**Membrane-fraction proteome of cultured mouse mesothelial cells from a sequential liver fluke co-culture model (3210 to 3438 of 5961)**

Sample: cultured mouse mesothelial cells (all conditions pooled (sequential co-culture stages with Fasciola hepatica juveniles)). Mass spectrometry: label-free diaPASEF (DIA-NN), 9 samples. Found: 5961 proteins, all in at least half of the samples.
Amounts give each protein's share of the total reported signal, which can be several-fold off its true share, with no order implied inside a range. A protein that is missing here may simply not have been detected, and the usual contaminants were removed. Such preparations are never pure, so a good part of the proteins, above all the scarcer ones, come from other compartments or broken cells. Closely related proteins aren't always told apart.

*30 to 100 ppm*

| symbol | accession | protein | annotated in |
| --- | --- | --- | --- |
| Abcd2 | Q61285 | ATP-binding cassette sub-family D member 2 | peroxisome |
| Acy1 | Q99JW2 | Aminoacylase-1 | cytoplasm |
| Aida | Q8C4Q6 | Axin interactor, dorsalization-associated protein |  |
| Ano8 | Q6PB70 | Anoctamin-8 | cell membrane |
| Anxa13 | Q99JG3 | Annexin A13 | apical cell membrane and cell membrane |
| Ap1ar | E9PYF7 | AP1AR |  |
| Ap3d1 | O54774 | AP-3 complex subunit delta-1 | cytoplasm and Golgi |
| Aph1a | Q8BVF7 | Gamma-secretase subunit APH-1A | endoplasmic reticulum and Golgi |
| Apool | Q78IK4 | MICOS complex subunit Mic27 | mitochondrion |
| Arglu1 | Q3UL36 | Arginine and glutamate-rich protein 1 | nucleus and chromosome |
| Arhgef12 | Q8R4H2 | Rho guanine nucleotide exchange factor 12 | cytoplasm and membrane |
| Arid1a | A2BH40 | AT-rich interactive domain-containing protein 1A | nucleus |
| Arl5a | Q80ZU0 | ADP-ribosylation factor-like protein 5A |  |
| Arl6ip4 | Q9JM93 | ADP-ribosylation factor-like protein 6-interacting protein 4 | nucleus and nucleolus |
| Atp11a | P98197 | Phospholipid-transporting ATPase IH | cell membrane and early endosome |
| Atp11c | Q9QZW0 | Phospholipid-transporting ATPase 11C | cell membrane and endoplasmic reticulum |
| Aup1 | P70295 | Lipid droplet-regulating VLDL assembly factor AUP1 | endoplasmic reticulum and lipid droplet |
| Bcl2l1 | Q64373 | Bcl-2-like protein 1 | mitochondrion and nucleus |
| Bet1l | O35153 | BET1-like protein | Golgi |
| Bmp2k | Q91Z96 | BMP-2-inducible protein kinase | nucleus |
| Brcc3 | P46737 | Lys-63-specific deubiquitinase BRCC36 | nucleus and cytoplasm |
| C1d | O35473 | Nuclear nucleic acid-binding protein C1D | nucleus and cytoplasm |
| Cactin | Q9CS00 | Splicing factor Cactin | nucleus and cytoplasm |
| Cadps2 | Q8BYR5 | Calcium-dependent secretion activator 2 | cytoplasmic vesicle membrane and synapse |
| Cars2 | Q8BYM8 | Probable cysteine--tRNA ligase, mitochondrial | mitochondrion |
| Cbfb | Q08024 | Core-binding factor subunit beta | nucleus |
| Cc2d1b | Q8BRN9 | Coiled-coil and C2 domain-containing protein 1B | nucleus |
| Ccdc124 | Q9D8X2 | Coiled-coil domain-containing protein 124 | cytoplasm and cytoskeleton |
| Ccdc134 | Q8C7V8 | Coiled-coil domain-containing protein 134 | endoplasmic reticulum and secreted |
| Ccna2 | P51943 | Cyclin-A2 | nucleus and cytoplasm |
| Cdk4 | P30285 | Cyclin-dependent kinase 4 | cytoplasm and nucleus |
| Cdk5rap1 | Q8BTW8 | Mitochondrial tRNA methylthiotransferase CDK5RAP1 | mitochondrion |
| Cds1/Cds2 | P98191 | Phosphatidate cytidylyltransferase 1 | endoplasmic reticulum |
| Cers5 | Q9D6K9 | Ceramide synthase 5 | endoplasmic reticulum |
| Chmp1b2 | Q9CQD4 | Charged multivesicular body protein 1B2 | cytoplasm and cytosol |
| Chmp2a | Q9DB34 | Charged multivesicular body protein 2a | late endosome membrane and cytoplasm |
| Chst14 | Q80V53 | Carbohydrate sulfotransferase 14 | Golgi |
| Clip1 | Q922J3 | CAP-Gly domain-containing linker protein 1 | cytoplasm and cytoskeleton |
| Clk3 | O35492 | Dual specificity protein kinase CLK3 | nucleus and cytoplasm |
| Cmas | Q99KK2 | N-acylneuraminate cytidylyltransferase | nucleus |
| Cog6 | Q8R3I3 | Conserved oligomeric Golgi complex subunit 6 | Golgi |
| Cog7 | Q3UM29 | Conserved oligomeric Golgi complex subunit 7 | Golgi |
| Cops3 | O88543 | COP9 signalosome complex subunit 3 | cytoplasm and nucleus |
| Cops7a | Q9CZ04 | COP9 signalosome complex subunit 7a | cytoplasm and nucleus |
| Coq6 | Q8R1S0 | Ubiquinone biosynthesis monooxygenase COQ6, mitochondrial | mitochondrion and Golgi |
| Coro7 | Q9D2V7 | Coronin-7 | Golgi and cytoplasmic vesicle |
| Cotl1 | Q9CQI6 | Coactosin-like protein | cytoplasm and cytoskeleton |
| Cox19 | Q8K0C8 | Cytochrome c oxidase assembly protein COX19 | cytoplasm and cytosol |
| Cttnbp2nl | Q99LJ0 | CTTNBP2 N-terminal-like protein | cell projection and lamellipodium |
| Cutc | Q9D8X1 | Copper homeostasis protein cutC homolog | cytoplasm and nucleus |
| Cyp2j6 | O54750 | Cytochrome P450 2J6 | endoplasmic reticulum and microsome membrane |
| Dcps | Q9DAR7 | m7GpppX diphosphatase | cytoplasm and nucleus |
| Dcun1d1 | Q9QZ73 | DCN1-like protein 1 | nucleus and cytoplasm |
| Dennd10 | Q9D8N2 | DENN domain-containing protein 10 | late endosome |
| Deptor | Q570Y9 | DEP domain-containing mTOR-interacting protein | lysosome |
| Dnaaf10 | Q8BGF3 | Dynein axonemal assembly factor 10 | dynein axonemal particle |
| Dock4 | P59764 | Dedicator of cytokinesis protein 4 | cell membrane and cytoplasm |
| Dolpp1 | Q9JMF7 | Dolichyldiphosphatase 1 | endoplasmic reticulum |
| Dpf2 | Q61103 | Zinc finger protein ubi-d4 | nucleus and cytoplasm |
| Dus3l | Q91XI1 | tRNA-dihydrouridine(47) synthase [NAD(P)(+)]-like |  |
| Dync1li2 | Q6PDL0 | Cytoplasmic dynein 1 light intermediate chain 2 | cytoplasm and cytoskeleton |
| Ears2 | Q9CXJ1 | Nondiscriminating glutamyl-tRNA synthetase EARS2, mitochondrial | mitochondrion |
| Efemp1 | Q8BPB5 | EGF-containing fibulin-like extracellular matrix protein 1 | secreted and extracellular space |
| Efl1 | Q8C0D5 | Elongation factor-like GTPase 1 |  |
| Eif2ak3 | Q9Z2B5 | Eukaryotic translation initiation factor 2-alpha kinase 3 | endoplasmic reticulum |
| Entpd5 | Q9WUZ9 | Ectonucleoside triphosphate diphosphohydrolase 5 | endoplasmic reticulum and secreted |
| Erc1 | Q99MI1 | ELKS/Rab6-interacting/CAST family member 1 | cytoplasm and cytoskeleton |
| Eri3 | Q8C460 | ERI1 exoribonuclease 3 |  |
| Exoc1 | Q8R3S6 | Exocyst complex component 1 | midbody and midbody ring |
| Exosc2 | Q8VBV3 | Exosome complex component RRP4 | cytoplasm and nucleus |
| Exosc7 | Q9D0M0 | Exosome complex exonuclease RRP42 | nucleus and nucleolus |
| Fam133b | Q9CVI2 | Protein FAM133B |  |
| Fat1 | A0A087WRT4 | FAT atypical cadherin 1 |  |
| Fhl1 | P97447 | Four and a half LIM domains protein 1 | cytoplasm and nucleus |
| Fndc3a | Q8BX90 | Fibronectin type-III domain-containing protein 3A | Golgi |
| Fosl1 | P48755 | Fos-related antigen 1 | nucleus |
| Gatad1 | Q920S3 | GATA zinc finger domain-containing protein 1 | nucleus |
| Gemin5 | Q8BX17 | Gem-associated protein 5 | nucleus and nucleoplasm |
| Gfpt1 | P47856 | Glutamine--fructose-6-phosphate aminotransferase [isomerizing] 1 |  |
| Ggcx | Q9QYC7 | Vitamin K-dependent gamma-carboxylase | endoplasmic reticulum |
| Gna12 | P27600 | Guanine nucleotide-binding protein subunit alpha-12 | cell membrane and lateral cell membrane |
| Gopc | Q8BH60 | Golgi-associated PDZ and coiled-coil motif-containing protein | cytoplasm and Golgi |
| Gpx1 | P11352 | Glutathione peroxidase 1 | cytoplasm and mitochondrion |
| Gramd4 | Q8CB44 | GRAM domain-containing protein 4 | mitochondrion and endoplasmic reticulum |
| Grwd1 | Q810D6 | Glutamate-rich WD repeat-containing protein 1 | nucleus and nucleolus |
| Gsta3 | P30115 | Glutathione S-transferase A3 | cytoplasm |
| Gstp3 | Q8VC73 | Glutathione S-transferase |  |
| H1f10 | Q80ZM5 | H1 histone family, member X |  |
| Hat1 | Q8BY71 | Histone acetyltransferase type B catalytic subunit | nucleus and mitochondrion |
| Heatr3 | Q8BQM4 | HEAT repeat-containing protein 3 |  |
| Hectd1 | Q69ZR2 | E3 ubiquitin-protein ligase HECTD1 |  |
| Hgsnat | Q3UDW8 | Heparan-alpha-glucosaminide N-acetyltransferase | lysosome |
| Hint3 | Q9CPS6 | Adenosine 5'-monophosphoramidase HINT3 | cytoplasm and nucleus |
| Hpse | Q6YGZ1 | Heparanase | lysosome and secreted |
| Hspa14 | Q99M31 | Heat shock 70 kDa protein 14 | cytoplasm and cytosol |
| Hyi | Q8R1F5 | Putative hydroxypyruvate isomerase |  |
| Il33 | Q8BVZ5 | Interleukin-33 | nucleus and chromosome |
| Inppl1 | Q6P549 | Phosphatidylinositol 3,4,5-trisphosphate 5-phosphatase 2 | cytoplasm and cytosol |
| Insr | P15208 | Insulin receptor | cell membrane and recycling endosome membrane |
| Insrr | Q9WTL4 | Insulin receptor-related protein | membrane |
| Ints12 | Q9D168 | Integrator complex subunit 12 | nucleus |
| Ints4 | Q8CIM8 | Integrator complex subunit 4 | nucleus and cytoplasm |
| Ints9 | Q8K114 | Integrator complex subunit 9 | nucleus and cytoplasm |
| Irf2bpl | Q8K3X4 | Probable E3 ubiquitin-protein ligase IRF2BPL | nucleus |
| Isoc2b | Q9DCC7 | Isochorismatase domain-containing protein 2B | cytoplasm and nucleus |
| Itpa | Q9D892 | Inosine triphosphate pyrophosphatase | cytoplasm |
| Iws1 | Q8C1D8 | Protein IWS1 homolog | nucleus |
| Kiaa0319l | Q8K135 | Dyslexia-associated protein KIAA0319-like protein | cytoplasmic granule membrane and Golgi |
| Kirrel1 | Q80W68 | Kin of IRRE-like protein 1 | cell membrane |
| Klc1 | O88447 | Kinesin light chain 1 | cell projection and growth cone |
| Kyat1 | Q8BTY1 | Kynurenine--oxoglutarate transaminase 1 | cytoplasm and cytosol |
| Leo1 | Q5XJE5 | RNA polymerase-associated protein LEO1 | nucleus |
| Lig3 | P97386 | DNA ligase 3 | nucleus |
| Lmna | P48678 | Prelamin-A/C | nucleus and nucleoplasm |
| Lrrc8c | Q8R502 | Volume-regulated anion channel subunit LRRC8C | cell membrane and endoplasmic reticulum |
| Lsm1 | Q8VC85 | U6 snRNA-associated Sm-like protein LSm1 | cytoplasm and p-body |
| Ltbp3 | Q61810 | Latent-transforming growth factor beta-binding protein 3 | secreted and extracellular space |
| Macroh2a2/Macroh2a1 | Q8CCK0 | Core histone macro-H2A.2 | nucleus and chromosome |
| Man2a2 | Q8BRK9 | Alpha-mannosidase 2x | Golgi |
| Mcmbp | Q8R3C0 | Mini-chromosome maintenance complex-binding protein | nucleus |
| Metap2 | O08663 | Methionine aminopeptidase 2 | cytoplasm |
| Mettl9 | Q9EPL4 | Protein-L-histidine N-pros-methyltransferase | endoplasmic reticulum and mitochondrion |
| Mre11 | Q61216 | Double-strand break repair protein MRE11 | nucleus and chromosome |
| Myo1e | E9Q634 | Unconventional myosin-Ie | cytoplasm and cell junction |
| Myo6 | Q64331 | Unconventional myosin-VI | Golgi and nucleus |
| Nab2 | Q61127 | NGFI-A-binding protein 2 | nucleus |
| Ncapg | E9PWG6 | Non-SMC condensin I complex, subunit G |  |
| Ncbp3 | Q8BZR9 | Nuclear cap-binding protein subunit 3 | nucleus and cytoplasm |
| Ndrg3 | Q9QYF9 | Protein NDRG3 |  |
| Ndufaf6 | A2AIL4 | NADH dehydrogenase (ubiquinone) complex I, assembly factor 6 | mitochondrion |
| Nek7 | Q9ES74 | Serine/threonine-protein kinase Nek7 | nucleus and cytoplasm |
| Nfkb2 | Q9WTK5 | Nuclear factor NF-kappa-B p100 subunit | nucleus and cytoplasm |
| Nhlrc3 | Q8CCH2 | NHL repeat-containing protein 3 |  |
| Nol7 | Q9D7Z3 | U3 small nucleolar RNA-associated protein NOL7 | nucleus and nucleolus |
| Nsd2 | Q8BVE8 | Histone-lysine N-methyltransferase NSD2 | nucleus and chromosome |
| Nt5dc1 | Q8C5P5 | 5'-nucleotidase domain-containing protein 1 |  |
| Nusap1 | Q9ERH4 | Nucleolar and spindle-associated protein 1 | cytoplasm and nucleus |
| Pals1 | Q9JLB2 | Protein PALS1 | Golgi and cell membrane |
| Papss1 | Q60967 | Bifunctional 3'-phosphoadenosine 5'-phosphosulfate synthase 1 |  |
| Pard6b | Q9JK83 | Partitioning defective 6 homolog beta | cytoplasm and cell membrane |
| Pck1 | Q9Z2V4 | Phosphoenolpyruvate carboxykinase, cytosolic [GTP] | cytoplasm and cytosol |
| Pdcl | Q9DBX2 | Phosducin-like protein | cell projection and cilium |
| Pds5b | Q4VA53 | Sister chromatid cohesion protein PDS5 homolog B | nucleus |
| Pdss1 | Q33DR2 | All trans-polyprenyl-diphosphate synthase PDSS1 | mitochondrion |
| Pgls | Q9CQ60 | 6-phosphogluconolactonase | cytoplasm |
| Pitpnb | P53811 | Phosphatidylinositol transfer protein beta isoform | Golgi and endoplasmic reticulum |
| Pkn1 | P70268 | Serine/threonine-protein kinase N1 | cytoplasm and nucleus |
| Plscr3 | Q9JIZ9 | Phospholipid scramblase 3 | mitochondrion and nucleus |
| Polr3f | Q921X6 | DNA-directed RNA polymerase III subunit RPC6 | nucleus |
| Pomgnt1 | Q91X88 | Protein O-linked-mannose beta-1,2-N-acetylglucosaminyltransferase 1 | Golgi |
| Pop1 | Q8K205 | Processing of 1, ribonuclease P/MRP family, (S. cerevisiae) |  |
| Ppip5k2 | Q6ZQB6 | Inositol hexakisphosphate and diphosphoinositol-pentakisphosphate kinase 2 | cytoplasm and cytosol |
| Ppp1r8 | Q8R3G1 | Nuclear inhibitor of protein phosphatase 1 | nucleus |
| Ppp1r9b | Q6R891 | Neurabin-2 | cytoplasm and cytoskeleton |
| Ppp4c | P97470 | Serine/threonine-protein phosphatase 4 catalytic subunit | cytoplasm and nucleus |
| Ppp6c | Q9CQR6 | Serine/threonine-protein phosphatase 6 catalytic subunit | mitochondrion and cytoplasm |
| Prep | Q9QUR6 | Prolyl endopeptidase | cytoplasm |
| Prim1 | P20664 | DNA primase small subunit |  |
| Prorp | Q8JZY4 | Mitochondrial ribonuclease P catalytic subunit | mitochondrion |
| Ptdss1 | Q99LH2 | Phosphatidylserine synthase 1 | endoplasmic reticulum |
| Ptpra | P18052 | Receptor-type tyrosine-protein phosphatase alpha | cell membrane and cell junction |
| Qtrt1 | Q9JMA2 | Queuine tRNA-ribosyltransferase catalytic subunit 1 | cytoplasm and mitochondrion |
| Qtrt2 | B8ZXI1 | Queuine tRNA-ribosyltransferase accessory subunit 2 | cytoplasm and mitochondrion |
| Racgap1 | Q9WVM1 | Rac GTPase-activating protein 1 | nucleus and cytoplasm |
| Ranbp9 | P69566 | Ran-binding protein 9 | cytoplasm and cell membrane |
| Rap2a | Q80ZJ1 | Ras-related protein Rap-2a | midbody and cell projection |
| Rbck1 | Q9WUB0 | RanBP-type and C3HC4-type zinc finger-containing protein 1 |  |
| Rbms2 | Q8VC70 | RNA-binding motif, single-stranded-interacting protein 2 | nucleus |
| Rin2 | Q9D684 | Ras and Rab interactor 2 | cytoplasm |
| Rmdn1 | Q9DCV4 | Regulator of microtubule dynamics protein 1 | cytoplasm and cytoskeleton |
| Rnf213 | E9Q555 | E3 ubiquitin-protein ligase RNF213 | cytoplasm and cytosol |
| Rpusd3 | Q14AI6 | Mitochondrial mRNA pseudouridine synthase Rpusd3 | mitochondrion |
| Sar1a | P36536 | Small COPII coat GTPase SAR1A | endoplasmic reticulum and Golgi |
| Sbk1 | Q8QZX0 | Serine/threonine-protein kinase SBK1 | cytoplasm |
| Sec61a2 | Q9JLR1 | Protein transport protein Sec61 subunit alpha isoform 2 | endoplasmic reticulum |
| Sema3c | Q62181 | Semaphorin-3C | secreted |
| Setd1a | E9PYH6 | Histone-lysine N-methyltransferase SETD1A | nucleus and chromosome |
| Skic2 | Q6NZR5 | Superkiller complex protein 2 | nucleus and cytoplasm |
| Slc25a14 | Q9Z2B2 | Brain mitochondrial carrier protein 1 | mitochondrion |
| Slc25a16 | Q8C0K5 | Solute carrier family 25 member 16 | mitochondrion |
| Slc25a30 | Q9CR58 | Kidney mitochondrial carrier protein 1 | mitochondrion |
| Slc25a51 | Q5HZI9 | Mitochondrial nicotinamide adenine dinucleotide transporter SLC25A51 | mitochondrion |
| Slc30a1 | Q60738 | Proton-coupled zinc antiporter SLC30A1 | cell membrane and basolateral cell membrane |
| Slc4a1ap | E9PX68 | Solute carrier family 4 (anion exchanger), member 1, adaptor protein |  |
| Smim12 | Q78RX3 | Small integral membrane protein 12 | membrane |
| Smo | P56726 | Protein smoothened | cell membrane and cell projection |
| Snx16 | Q8C080 | Sorting nexin-16 | early endosome membrane and late endosome membrane |
| Snx7 | Q9CY18 | Sorting nexin-7 | early endosome membrane |
| Spen | Q62504 | Msx2-interacting protein | nucleus |
| Srpk2 | O54781 | SRSF protein kinase 2 | cytoplasm and nucleus |
| Stambp | Q9CQ26 | STAM-binding protein | nucleus and membrane |
| Stat3 | P42227 | Signal transducer and activator of transcription 3 | cytoplasm and nucleus |
| Stk39 | Q9Z1W9 | STE20/SPS1-related proline-alanine-rich protein kinase | cytoplasm and nucleus |
| Strn3 | Q9ERG2 | Striatin-3 | cytoplasm and membrane |
| Strn4 | P58404 | Striatin-4 | cytoplasm and membrane |
| Stxbp6 | Q8R3T5 | Syntaxin-binding protein 6 | cytoplasm and membrane |
| Supt6h | Q62383 | Transcription elongation factor SPT6 | nucleus |
| Tbc1d20 | Q9D9I4 | TBC1 domain family member 20 | membrane |
| Tbl1xr1 | Q8BHJ5 | F-box-like/WD repeat-containing protein TBL1XR1 | nucleus |
| Thbs3 | Q05895 | Thrombospondin-3 |  |
| Thumpd1 | Q99J36 | THUMP domain-containing protein 1 |  |
| Timeless | Q9R1X4 | Protein timeless homolog | nucleus and chromosome |
| Tlcd3a | Q5ND56 | TLC domain-containing protein 3A | cell membrane |
| Tmem104 | Q3TB48 | Transmembrane protein 104 | membrane |
| Tmem87b | Q8BKU8 | Transmembrane protein 87B | Golgi |
| Trappc5 | Q9CQA1 | Trafficking protein particle complex subunit 5 | Golgi and endoplasmic reticulum |
| Trmt1l | A2RSY6 | tRNA (guanine(27)-N(2))-dimethyltransferase | nucleus and nucleolus |
| Tspan7 | Q62283 | Tetraspanin-7 | membrane |
| Tubgcp3 | P58854 | Gamma-tubulin complex component 3 | cytoplasm and cytoskeleton |
| Txndc17 | Q9CQM5 | Thioredoxin domain-containing protein 17 | cytoplasm |
| Ube2s | Q921J4 | Ubiquitin-conjugating enzyme E2 S |  |
| Ubfd1 | Q78JW9 | Ubiquitin domain-containing protein UBFD1 |  |
| Ubxn7 | Q6P5G6 | UBX domain-containing protein 7 | nucleus |
| Uchl4/Uchl3 | P58321 | Ubiquitin carboxyl-terminal hydrolase isozyme L4 | cytoplasm |
| Uqcc6 | Q8BTC1 | Ubiquinol-cytochrome c reductase complex assembly factor 6 | mitochondrion |
| Urb2 | E9Q7L1 | URB2 ribosome biogenesis 2 homolog (S. cerevisiae) |  |
| Vps11 | Q91W86 | Vacuolar protein sorting-associated protein 11 homolog | late endosome membrane and lysosome |
| Vps36 | Q91XD6 | Vacuolar protein-sorting-associated protein 36 | cytoplasm and endosome |
| Washc4 | Q3UMB9 | WASH complex subunit 4 | early endosome |
| Wdfy2 | Q8BUB4 | WD repeat and FYVE domain-containing protein 2 | endosome and early endosome |
| Wdr45b | Q9CR39 | WD repeat domain phosphoinositide-interacting protein 3 | preautophagosomal structure and lysosome |
| Wiz | O88286 | Protein Wiz | nucleus |
| Xpr1 | Q9Z0U0 | Solute carrier family 53 member 1 | cell membrane |
| Xrcc5 | P27641 | X-ray repair cross-complementing protein 5 | nucleus and nucleolus |
| Yap1 | P46938 | Transcriptional coactivator YAP1 | cytoplasm and nucleus |
| Zhx2 | Q8C0C0 | Zinc fingers and homeoboxes protein 2 | nucleus |
| Znf326 | O88291 | DBIRD complex subunit ZNF326 | nucleus |
| Znf638 | Q61464 | Zinc finger protein 638 | nucleus |
| Zranb2 | Q9R020 | Zinc finger Ran-binding domain-containing protein 2 | nucleus |